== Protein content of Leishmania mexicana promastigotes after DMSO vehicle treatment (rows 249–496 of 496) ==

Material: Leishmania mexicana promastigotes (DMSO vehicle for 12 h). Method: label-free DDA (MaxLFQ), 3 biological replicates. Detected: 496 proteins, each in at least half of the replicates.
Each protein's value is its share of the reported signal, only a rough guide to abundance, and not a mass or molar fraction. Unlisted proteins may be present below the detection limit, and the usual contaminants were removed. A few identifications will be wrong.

gene	protein id	name	abundance (ppm)	seen in
LMXM_10_0910	E9ANA1	Putative small GTP-binding protein Rab11	660	3/3
LMXM_15_0990	E9AQ98	Putative succinate dehydrogenase	660	3/3
LMXM_28_2430	E9B064	Putative vacuolar ATP synthase subunit b	660	3/3
LMXM_31_3310	E9B3B4	Dihydrolipoyl dehydrogenase	640	3/3
LMXM_24_2030	E9AX49	3-oxoacyl-(Acyl-carrier protein) reductase,putative	640	3/3
LMXM_22_1360	E9AVW8	Putative farnesyl pyrophosphate synthase	640	2/3
LMXM_18_0300	E9ARG7	NTF2 domain-containing protein	640	3/3
LMXM_20_1310	E9AUS1	Putative calpain-like cysteine peptidase	640	2/3
LMXM_25_0980	E9AXH6	Putative dynein heavy chain	630	3/3
LMXM_34_3100	E9B6I9	Putative ATP-dependent RNA helicase	630	3/3
LMXM_09_0100	E9AML1	EF-hand domain-containing protein	620	3/3
LMXM_08_29_1160	E9ALV7	Tryparedoxin	620	3/3
LMXM_36_1520	E9ASS2	non-specific serine/threonine protein kinase	620	3/3
LMXM_36_0080	E9ASC6	Leucine carboxyl methyltransferase 1	620	3/3
3NT/NU	Q9GNZ4	3-nucleotidase/nuclease	620	2/3
LMXM_30_2150	E9B215	Prostaglandin f2-alpha synthase	620	3/3
LMXM_36_0620	E9ASI2	Mitochondrial ATP synthase epsilon chain	610	3/3
LMXM_29_3500	E9B1C6	S-adenosylmethionine synthase	610	2/3
LMXM_36_5390	E9ATX4	Putative phosphoribosylpyrophosphate synthetase	610	3/3
LMXM_15_1481	E9AQE5	Phosphodiesterase	610	3/3
LMXM_30_3090	E9B2A8	Putative peptidase	610	3/3
LMXM_19_1005	E9AS51	4-coumarate:coa ligase-like protein	600	2/3
LMXM_27_0870	E9AYY9	DM10 domain-containing protein	600	3/3
LMXM_36_1430	E9ASR3	Putative translation elongation factor 1-beta	600	2/3
LMXM_07_0270	E9AL37	Acetylornithine deacetylase-like protein	590	2/3
LMXM_08_29_1310	E9ALU2	Putative carnitine/choline acetyltransferase	590	3/3
LMXM_15_1203	E9AQB1	60S acidic ribosomal protein P2	580	2/3
LMXM_33_0990	E9B4S1	p-glycoprotein	580	3/3
LMXM_36_6910	E9AUC7	Putative T-complex protein 1, theta subunit	570	3/3
LMXM_27_2030	E9AZA7	Branched-chain-amino-acid aminotransferase	570	3/3
LMXM_36_1140	E9ASN4	Short chain 3-hydroxyacyl-CoA dehydrogenase,putative	560	3/3
LMXM_29_0120	E9B0D7	Alkyl dihydroxyacetonephosphate synthase	560	3/3
LMXM_08_29_1170	E9ALV6	EF-hand domain-containing protein	560	3/3
LMXM_25_0715	E9AXE9	Uncharacterized protein	560	3/3
LMXM_02_0310	E9AJJ4	Soluble NSF attachment protein, SNAP family protein	550	3/3
LMXM_36_0740	E9ASJ4	C3H1-type domain-containing protein	550	2/3
LMXM_36_5870	E9AU22	Paraflagellar rod component	540	2/3
LMXM_08_29_1100	E9ALW3	Uncharacterized protein	540	2/3
LMXM_33_2610	E9B552	RuvB-like helicase	540	2/3
LMXM_18_0590	E9ARJ6	Putative RNA binding protein	530	3/3
LMXM_15_1440	E9AQD9	Putative glutaminyl-tRNA synthetase	530	2/3
LMXM_11_0960	E9ANP0	40S ribosomal protein S5	530	3/3
LMXM_26_1550	E9AYD4	Trifunctional enzyme alpha subunit, mitochondrial-like protein	530	3/3
LMXM_34_2160	E9B695	Adenine aminohydrolase	520	2/3
LMXM_36_1610	E9AST2	Universal minicircle sequence binding protein,putative	520	3/3
LMXM_08_0320	E9AMB1	Putative mitochondrial associated ribonuclease	520	3/3
LMXM_27_0490	E9AYV1	Putative calpain-like cysteine peptidase	510	3/3
LMXM_33_4340	E9B5M9	Proteasome subunit beta	510	2/3
LMXM_34_1880	E9B665	Putative 60S ribosomal protein L5	510	2/3
LMXM_08_29_2100	E9ALL3	DUF4139 domain-containing protein	510	3/3
LMXM_23_0710	E9AW86	Acetyl-coenzyme A synthetase	500	3/3
LMXM_05_0280	E9AKD3	very-long-chain (3R)-3-hydroxyacyl-CoA dehydratase	500	2/3
LMXM_25_1620	E9AXP2	Uncharacterized protein	500	2/3
LMXM_15_1000	E9AQ99	60S ribosomal protein L6	490	2/3
H2A	Q867J9	Histone H2A	490	3/3
LMXM_27_1730	E9AZ74	BAR domain-containing protein	490	3/3
CYP51	Q2HWD2	Putative lanosterol C-14 demethylase	480	2/3
LMXM_36_5180	E9ATV2	Putative aldehyde dehydrogenase	480	2/3
LMXM_08_29_1070	E9ALW5	Putative ribosomal protein L1a	480	2/3
LMXM_30_1630	E9B1W3	Putative 3-ketoacyl-CoA thiolase-like protein	470	3/3
LMXM_04_0450	E9AK26	Putative calpain-like cysteine peptidase	470	2/3
LMXM_09_0770	E9AMS8	Oligopeptidase b	470	3/3
LMXM_26_0170	E9AXZ8	Putative 60S ribosomal protein L7	470	2/3
LMXM_04_0420	E9AK23	Uncharacterized protein	470	2/3
LMXM_19_0520	E9AS04	Uncharacterized protein	470	3/3
LMXM_28_2510	E9B073	Putative acyl-CoA dehydrogenase	470	2/3
LMXM_34_3790	E9B6Q7	Putative 60S ribosomal protein L23	460	2/3
LMXM_36_3470	E9ATC6	2-oxoglutarate dehydrogenase E1 component,putative	460	2/3
LMXM_25_0720	E9AXF0	Eukaryotic translation initiation factor 5A	460	2/3
LMXM_27_1460	E9AZ51	Proteasome regulatory non-ATP-ase subunit 3,putative	450	3/3
LMXM_32_1610	E9B3Z8	Putative peptidase M20/M25/M40	450	2/3
LMXM_33_0190	E9B4I7	DUF1935 domain-containing protein	450	3/3
LMXM_34_3890	E9B6R7	Calmodulin-like protein (Ef hand containing protein)	450	2/3
LMXM_36_4460	E9ATN0	Uncharacterized protein	450	2/3
LMXM_17_1290	E9ARA1	Putative translation initiation factor	440	3/3
LMXM_15_1470	E9AQE3	Putative ribosomal protein S6 (Nph2/rs6-like protein)	440	3/3
LMXM_31_3870	E9B3G5	Putative myosin heavy chain	440	2/3
LMXM_27_2020	E9AZA6	D-lactate dehydrogenase-like protein	430	3/3
LMXM_25_1000	E9AXH8	Uncharacterized protein	430	3/3
LMXM_21_0550	E9AV22	Dihydrolipoamide acetyltransferaselike protein	430	2/3
LMXM_28_1990	E9B018	Leucine rich repeat protein	430	3/3
LMXM_29_3600	E9B1D4	Putative ATP synthase, epsilon chain	430	2/3
LMXM_04_0770	E9AK60	NAC-A/B domain-containing protein	430	2/3
LMXM_29_3240	E9B199	Putative glutamyl-tRNA synthetase	420	2/3
LMXM_32_2980	E9B4D9	Uncharacterized protein	420	3/3
LMXM_28_0380	E9AZJ9	Saccharopine dehydrogenase NADP binding domain-containing protein	410	2/3
LMXM_21_0810	E9AV49	Putative methionyl-tRNA synthetase	410	2/3
LMXM_31_0870	E9B2L1	Phenylalanyl-tRNA synthetase alpha chain,putative	410	2/3
LMXM_27_0880	E9AYZ0	Putative 2-oxoglutarate dehydrogenase subunit	410	3/3
LMXM_06_0880	E9AKW6	Putative acyl-coenzyme a dehydrogenase	410	2/3
LMXM_30_1070	E9B1Q4	Biotin/lipoate protein ligase-like protein	410	2/3
LMXM_14_0650	E9APR0	Elongation of fatty acids protein	410	2/3
LMXM_08_29_1470	E9ALS6	Uncharacterized protein	400	2/3
LMXM_32_1590	E9B3Z6	3-ketoacyl-CoA reductase	400	3/3
LMXM_20_1350	E9AUS4	Coatomer subunit beta	400	2/3
LMXM_27_2100	E9AZB6	Putative RNA-binding protein	390	3/3
LMXM_07_0650	E9AL78	Calcium-transporting ATPase	390	2/3
LMXM_36_6980	E9AUD5	Putative eukaryotic translation initiation factor 3 subunit 8	390	2/3
LMXM_32_2340	E9B473	Succinyl-CoA:3-ketoacid-coenzyme A transferase	390	2/3
LMXM_05_1200	E9AKM6	Putative prefoldin subunit	390	2/3
LMXM_09_1050	E9AMV7	MSP domain-containing protein	380	2/3
LMXM_32_2390	E9B478	Putative heat shock protein	380	2/3
LMXM_11_0810	E9ANM5	EF-hand domain-containing protein	380	3/3
LMXM_36_0600	E9ASI0	Putative ubiquitin/ribosomal protein S27a	380	3/3
LMXM_21_1830	E9AVH9	Proteasome subunit alpha type	380	2/3
LMXM_31_0830	E9B2K7	Uncharacterized protein	380	3/3
LMXM_11_0820	E9ANM6	Uncharacterized protein	380	3/3
LMXM_31_2180	E9B2Z9	CSN8/PSMD8/EIF3K domain-containing protein	380	3/3
LMXM_19_0080	E9ARV9	J domain-containing protein	370	2/3
LMXM_26_0870	E9AY65	Uncharacterized protein	370	2/3
LMXM_25_1420	E9AXM1	GTP-binding nuclear protein	370	2/3
LMXM_32_2800	E9B4C0	Uncharacterized protein	370	2/3
LMXM_12_0210	E9ANU8	Proteasome regulatory ATPase subunittcc1l8.3,putative	370	2/3
LMXM_08_29_1240	E9ALU9	Uncharacterized protein	360	2/3
LMXM_26_0810	E9AY60	Glutathione peroxidase	360	2/3
LMXM_28_0690	E9AZN0	Serine/threonine-protein phosphatase	360	3/3
LMXM_24_1800	E9AX25	Uncharacterized protein	360	2/3
EIF6	E9ASK9	Eukaryotic translation initiation factor 6	350	3/3
LMXM_31_2150	E9B2Z5	TOG domain-containing protein	340	3/3
LMXM_30_2790	E9B278	Putative ADP-ribosylation factor	340	3/3
LMXM_25_0080	E9AX84	Putative poly(A)-binding protein	340	2/3
LMXM_13_1190	E9APE3	Adenylosuccinate synthetase	340	2/3
LMXM_33_2470	E9B533	Putative ribosomal protein l35a	340	2/3
LMXM_36_0320	E9ASE9	Proteasome subunit beta	340	2/3
LMXM_27_1710	E9AZ73	Putative eukaryotic translation release factor	340	2/3
LMXM_30_0250	E9B1H5	Putative ATP-dependent RNA helicase	340	2/3
LMXM_19_1530	E9ASA6	Peptidylprolyl isomerase	330	2/3
LMXM_33_4600	E9B5N7	Acireductone dioxygenase (Fe(2+)-requiring)	330	2/3
LMXM_25_1060	E9AXI5	Flagellar attachment zone protein 1 conserved domain-containing protein	330	2/3
LMXM_34_3860	E9B6R4	T-complex protein 1 subunit eta	330	2/3
LMXM_03_0980	E9AJY2	Elongation initiation factor 2 alpha subunit,putative	330	2/3
LMXM_23_0340	E9AW37	V-type proton ATPase subunit G	330	2/3
LMXM_33_3500	E9B5D9	RuvB-like helicase	320	2/3
LMXM_27_1310	E9AZ37	Putative arginyl-tRNA synthetase	320	2/3
LMXM_11_0350	E9ANI1	Putative 14-3-3 protein	320	3/3
LMXM_27_1380	E8NHJ8	60S acidic ribosomal protein P0	320	2/3
LMXM_25_2020	E9AXT4	(d)CMP kinase	320	2/3
LMXM_36_3530	E9B1Y9	Putative polyubiquitin	310	3/3
LMXM_27_0510	E9AYV2	Putative calpain-like cysteine peptidase	310	3/3
LMXM_07_0500	E9AL62	Putative 60S ribosomal protein L7a	310	2/3
LMXM_23_1480	E9AWI0	Pyridoxal phosphate homeostasis protein	310	2/3
LMXM_34_0070	E9B5P5	Putative prohibitin	300	2/3
LMXM_36_0250	E9ASE2	eIF3-interacting protein-like protein	300	2/3
LMXM_14_0970	E9APU2	Phosphoribulokinase/uridine kinase domain-containing protein	300	3/3
LMXM_32_2550	E9B494	Isocitrate dehydrogenase	300	2/3
LMXM_05_0490	E9AKF5	Uncharacterized protein	300	3/3
LMXM_28_1110	E9AZS9	Cilia- and flagella-associated protein 52	290	2/3
LMXM_36_4360	E9ATM0	Proteasome regulatory ATPase subunit	290	2/3
LMXM_34_5040	E9B730	Polyadenylate-binding protein	290	2/3
LMXM_04_0470	E9AK29	60S ribosomal protein L11 (L5, L16)	280	2/3
LMXM_04_0750	E9AK58	Putative 60S ribosomal protein L10	280	3/3
LMXM_24_1210	E9AWW3	Putative translation factor sui1	280	2/3
LMXM_34_0600	E9B5U1	60S ribosomal protein L18a	280	3/3
LMXM_19_0150	E9ARW6	Protein kinase domain-containing protein	280	2/3
LMXM_36_3570	E9ATD6	Putative signal recognition particle receptor like protein	270	2/3
LMXM_36_5150	E9ATU9	Kinesin motor domain-containing protein	270	2/3
LMXM_33_3740	E9B5G5	Serine palmitoyltransferase-like protein	270	2/3
LMXM_32_3240	E9B4G3	H1 histone-like protein	270	2/3
LMXM_25_0670	E9AXE4	Putative epsin	270	2/3
LMXM_25_1610	E9AXP1	JAB1/MPN/MOV34 metalloenzyme domain-containing protein	270	2/3
LMXM_19_0995	E9AS50	4-coumarate:coa ligase-like protein	270	2/3
LMXM_36_5340	E9ATW8	Uncharacterized protein	260	2/3
LMXM_07_0640	E9AL77	Uncharacterized protein	260	2/3
LMXM_08_0200	E9AM99	Endonuclease/exonuclease/phosphatase domain-containing protein	260	3/3
LMXM_31_0840	E9B2K8	PTBP1-like RNA recognition motif 2 domain-containing protein	260	2/3
LMXM_08_0960	E9AMH0	Uncharacterized protein	250	2/3
LMXM_27_1250	E9AZ28	Serine-threonine kinase receptor-associated protein	250	2/3
LMXM_32_3210	E9B4G0	Coatomer subunit beta	250	2/3
LMXM_26_2000	E9AYI0	Methyltransferase type 11 domain-containing protein	250	2/3
LMXM_10_0210	E9AN29	Putative nucleolar protein	250	2/3
LMXM_34_4380	E9B6W8	LisH domain-containing protein	250	2/3
LMXM_15_1380	E9AQD3	Putative nucleolar RNA binding protein	240	2/3
LMXM_36_2420	E9AT19	Dipeptidyl-peptidase 8-like serine peptidase,putative	240	2/3
LMXM_33_4310	E9B5M6	Coatomer subunit alpha	240	2/3
LMXM_15_1190	E9AQA9	Cyclic nucleotide-binding domain-containing protein	240	2/3
LMXM_26_1380	E9AYB7	Prefoldin subunit 3	240	2/3
LMXM_31_0630	E9B2I6	AMMECR1 domain-containing protein	240	3/3
ino1	Q95PT4	Myo-inositol-1-phosphate synthase	240	2/3
PFR4	Q86PL6	Paraflagellar rod protein 4	230	2/3
LMXM_28_2170	E9B038	CS domain-containing protein	230	2/3
LMXM_29_3360	E9B1B1	Putative calmodulin-related protein	230	2/3
LMXM_29_2845	E9B158	Uncharacterized protein	230	2/3
LMXM_21_1760	E9AVH2	Centromere/microtubule binding protein cbf5,putative	230	2/3
LMXM_32_1930	E9B430	Putative phosphoribosylpyrophosphate synthetase	230	2/3
LMXM_13_0710	E9AP95	Arf-GAP domain-containing protein	220	2/3
LMXM_18_1130	E9ARQ0	Putative ras-related protein rab-5	220	2/3
LMXM_13_1360	E9APG0	Uncharacterized protein	220	2/3
LMXM_36_1600	E9AST1	Proteasome subunit alpha type	220	2/3
LMXM_34_0820	E9B5W2	Broad specificity aminotransferase	220	2/3
LMXM_25_2200	E9AXV4	Uncharacterized protein	220	3/3
LMXM_32_0830	E9B3R5	Putative 2,4-dienoyl-coa reductase fadh1	210	2/3
LMXM_04_0680	E9AK51	Putative ubiquitin-conjugating enzyme e2	210	2/3
LMXM_29_2850	E9B159	Paraflagellar rod component	210	2/3
LMXM_36_2510	E9AT28	Nuclear pore protein	210	2/3
LMXM_04_0460	E9AK27	Adenylosuccinate lyase	210	2/3
LMXM_17_0250	E9AQZ4	Cystathionine beta-synthase	210	2/3
LMXM_26_2700	E9AYQ1	6-phosphogluconolactonase	210	2/3
LMXM_36_3590	E9ATD8	Putative cysteine synthase	200	2/3
LMXM_32_2160	E9B454	Acid phosphatase	200	2/3
LMXM_23_1050	E9AWB6	Small hydrophilic endoplasmic reticulum-associated protein (Sherp)	200	3/3
LMXM_29_3080	E9B182	Putative homoserine kinase	200	2/3
LMXM_32_2460	E9B485	Uncharacterized protein	200	2/3
LMXM_23_0050	E9AW05	Peptidyl-prolyl cis-trans isomerase	200	2/3
LMXM_36_0530	E9ASH0	Protein phosphatase 2C-like protein	200	2/3
LMXM_18_0090	E9ARE6	Putative alpha glucosidase II subunit	190	2/3
LMXM_19_0440	E9ARZ6	Putative nucleosome assembly protein	190	2/3
LMXM_08_29_0280	E9AM50	D-lactate dehydrogenase (cytochrome)	190	2/3
LMXM_08_29_2480	E9ALH6	Uncharacterized protein	190	2/3
LMXM_18_0620	E9ARK0	Putative 60S ribosomal protein L10a	190	2/3
LMXM_36_3100	E9AT88	Putative ATP synthase	190	2/3
LMXM_30_1210	E9B1R9	ubiquitinyl hydrolase 1	190	3/3
LMXM_16_1610	E9AQX4	Putative prohibitin	180	2/3
LMXM_08_0410	E9AMC0	Uncharacterized protein	180	2/3
LMXM_33_0110	E9B4H8	Putative adenylate kinase	180	2/3
LMXM_13_1100	E9APD4	Putative leucyl-tRNA synthetase	180	2/3
LMXM_28_3030	E9B0C5	RanBP2-type domain-containing protein	170	2/3
LMXM_32_2500	E9B489	Radial spoke head protein 9 homolog	170	2/3
LmxM_16_1460a_1	E9AQW0	WGS CADB00000000 data, contig 48	170	2/3
LMXM_12_0390	E9ANW6	NAD(P)-binding domain-containing protein	160	2/3
LMXM_21_1566	E9AVE7	TRAF3-interacting protein 1	160	2/3
LMXM_22_1010	E9AVT3	UDP-galactose transporter	160	3/3
LMXM_16_1150	E9AQS6	Uncharacterized protein	160	2/3
LMXM_29_0760	E9B0K3	LRRK2 ARM repeat domain-containing protein	160	3/3
LMXM_33_2870	E9B578	Putative ribosomal protein L3	160	2/3
LMXM_36_6430	E9AU79	Protein transport protein SEC23	160	2/3
LMXM_31_2970	E9B378	Tubulin-specific chaperone A	150	2/3
LMXM_17_0733	E9AR39	Uncharacterized protein	150	2/3
LMXM_32_2910	E9B4D3	Present in the outer mitochondrial membrane proteome 22	150	2/3
LMXM_11_0890	E9ANN3	Uncharacterized protein	140	2/3
LmxM_32_3070a_1	E8NHN7	WGS CADB00000000 data, contig 72	140	2/3
LMXM_21_0825	E9AV52	Plectin	140	2/3
LMXM_34_4850	E9B713	Proteasome subunit alpha type	140	2/3
LMXM_16_1065	E9AQR5	Ubiquitin-fold modifier 1	130	2/3
LMXM_30_1500	E9B1V0	Uncharacterized protein	130	2/3
LMXM_14_1370	E9APY5	Putative tyrosyl-tRNA synthetase	120	2/3
LMXM_04_0240	E9AK06	GRAM domain-containing protein	120	2/3
LMXM_06_0260	E9AKQ4	Putative 5-3 exonuclease	110	2/3
LMXM_26_0880	E9AY66	Putative 40S ribosomal protein S16	110	2/3
mu	Q7YWC7	Mu adaptin	100	2/3
LMXM_22_1190	E9AVV1	Gamma-glutamylcyclotransferase	98	2/3
LMXM_04_0940	E9AK75	Chaperone protein DNAj	94	2/3
LMXM_08_1000	E9AMH4	AAA+ ATPase domain-containing protein	82	2/3
LMXM_17_0130	E9AQY8	Thioredoxin domain-containing protein	81	2/3
LMXM_27_1960	E9AZA0	Uncharacterized protein	79	2/3
pdi-15	E9AKY4	15 kDa PDI	65	3/3
LMXM_11_0260	E9ANH2	Phosphoenolpyruvate carboxykinase (ATP)	63	2/3
LMXM_17_1410	E9ARB5	Putative zinc-finger protein ZPR1	63	3/3
LMXM_33_1110	E9B4T2	Shwachman-Bodian-Diamond protein-like protein	22	2/3